Title: Oryctolagus cuniculus EIF5B – Eukaryotic translation initiation factor 5B

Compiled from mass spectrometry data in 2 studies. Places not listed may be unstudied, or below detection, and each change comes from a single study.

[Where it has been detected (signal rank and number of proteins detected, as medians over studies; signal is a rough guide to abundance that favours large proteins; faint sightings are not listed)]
heart left ventricle — no. 960 of 4300 (1 study)
liver (Oryctolagus cuniculus with Rabbit haemorrhagic disease virus) — no. 510 of 1200 (1 study)
liver — no. 510 of 1100 (1 study)